## VIPP1-TurboID proximity labeling on isolated membranes from unstressed Chlamydomonas reinhardtii, compared with mCherry-TurboID

VIPP1 helps build and protect thylakoid membranes in the chloroplast. Membranes were prepared by freeze-thaw lysis from unstressed Chlamydomonas UVM4 cells that expressed VIPP1-TurboID or a chloroplast-targeted mCherry-TurboID control. The membranes were then labeled in the tube with 500 µM biotin plus an ATP-regenerating system. Biotinylated proteins were purified on streptavidin beads.

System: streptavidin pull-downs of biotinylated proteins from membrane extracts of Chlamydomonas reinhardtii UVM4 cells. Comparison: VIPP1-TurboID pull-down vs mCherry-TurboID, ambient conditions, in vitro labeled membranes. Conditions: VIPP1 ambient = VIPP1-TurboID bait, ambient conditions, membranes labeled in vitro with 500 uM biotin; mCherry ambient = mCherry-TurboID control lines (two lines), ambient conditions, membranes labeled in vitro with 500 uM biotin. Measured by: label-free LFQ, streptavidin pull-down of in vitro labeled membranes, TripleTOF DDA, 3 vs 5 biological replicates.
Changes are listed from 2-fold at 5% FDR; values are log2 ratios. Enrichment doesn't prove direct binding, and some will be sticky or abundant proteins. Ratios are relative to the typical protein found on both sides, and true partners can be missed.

Of 82 proteins compared, 2 were enriched.

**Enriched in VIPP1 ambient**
gene_name,log2_ratio,consistent_replicates
VIP1,+10.7,3/3

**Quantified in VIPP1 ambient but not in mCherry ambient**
gene,protein_name,replicates_detected
CHLRE_07g333150v5,Uncharacterized protein,3/3

The VIPP1 bait dominates, and one uncharacterized protein was detected in the VIPP1 samples but not in the mCherry controls.